== Phe-Phe ==

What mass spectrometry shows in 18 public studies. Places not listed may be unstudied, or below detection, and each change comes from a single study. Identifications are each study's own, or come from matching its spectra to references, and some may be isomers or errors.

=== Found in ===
- blood serum (Homo sapiens); 4 studies
- plant tissue (Cyperus rotundus); 1 study
- cultured cells (Eggerthella lenta); 1 study
- A549 cells (Homo sapiens); 1 study
- HT-29 cells (Homo sapiens); 1 study
- jejunum lumen (Homo sapiens); 1 study
- intestinal lumen (Homo sapiens); 1 study
- stool (Homo sapiens); 1 study
- blood plasma (Homo sapiens); 1 study
- A549 cells (Homo sapiens with Rickettsia parkeri); 1 study
- liver (Macaca fascicularis); 1 study
- hepatic portal vein serum (Macaca fascicularis); 1 study
- duodenum content (Mus musculus); 1 study
- large intestine contents (Mus musculus); 1 study
- large intestine contents (Mus musculus with Eggerthella lenta); 1 study
- small intestine contents (Mus musculus); 1 study
- small intestine contents (Mus musculus with Eggerthella lenta); 1 study
- plant tissue (Oenanthe javanica); 1 study
- plant tissue (Opuntia dillenii); 1 study
- plant tissue (Portulaca oleracea); 1 study
- cultured cells (Pseudomonas aeruginosa); 1 study
- lung (Rattus norvegicus); 1 study
- white adipose tissue (Rattus norvegicus); 1 study
- several tissues (Solidago canadensis); 1 study
- small intestine contents (microbial community with Mus musculus); 1 study
- vinegar (microbial community); 1 study
- feces (microbial community with Homo sapiens); 1 study

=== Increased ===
- anaerobic liquid cultures of Eggerthella lenta (cells and medium) | 48 h vs 6 h of growth in CHG-R medium | 1.7× (n=3)

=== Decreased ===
- anaerobic liquid cultures of Fusobacterium nucleatum (cells and medium) | 48 h vs 6 h of growth in CHG medium | 17× (n=3)
- anaerobic liquid cultures of Fusobacterium nucleatum (cells and medium) | 48 h vs 6 h of growth in Gifu medium | 4.6× (n=3)
- anaerobic liquid cultures of Fusobacterium nucleatum (cells and medium) | 48 h vs 6 h of growth in Mega medium | 23× (n=3)